**APQ12 – Nuclear membrane organization protein APQ12, Saccharomyces cerevisiae [P40532]**

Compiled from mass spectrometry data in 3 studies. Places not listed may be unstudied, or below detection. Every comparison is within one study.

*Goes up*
• wild-type Saccharomyces cerevisiae cells grown in SCD medium; tunicamycin (4 h) vs untreated: 1.7x (n=4)
• wild-type Saccharomyces cerevisiae cells grown in SCD medium; tunicamycin (4 h) vs untreated, in rpn4 deletion cells: quantified only in rpn4 tunicamycin 4 h (n=4)
• whole-cell homogenate of Saccharomyces cerevisiae (strain SSY122) cells grown in SCD medium; 2 ug/ml tunicamycin (3 h) vs untreated: quantified only in tunicamycin (n=3)

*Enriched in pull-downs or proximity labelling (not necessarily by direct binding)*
• anti-ALFA pull-downs from Saccharomyces cerevisiae cells; ALFA-tagged Lcb1 pull-down vs untagged control pull-down: 2.7x (n=3)
• anti-ALFA pull-downs from Saccharomyces cerevisiae cells; ALFA-tagged Lcb1 lacking transmembrane helix 1 pull-down vs untagged control pull-down: 2.7x (n=3)